== Flavobacterium johnsoniae rpsE – Small ribosomal subunit protein uS5 [A5FN04] ==

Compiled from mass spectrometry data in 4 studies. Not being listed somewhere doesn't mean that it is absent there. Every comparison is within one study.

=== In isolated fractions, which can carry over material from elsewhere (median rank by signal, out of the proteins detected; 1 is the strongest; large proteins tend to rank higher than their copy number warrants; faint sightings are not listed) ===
cultured cells, 70S ribosomes	#14 of 81 (1 study)
cultured cells, outer membrane	#200 of 1800 (1 study)
cultured cells, membranes	#240 of 1700 (2 studies, 27 to 440)
cultured cells, culture medium	#360 of 1200 (1 study)
cultured cells, soluble fraction	#600 of 2400 (1 study)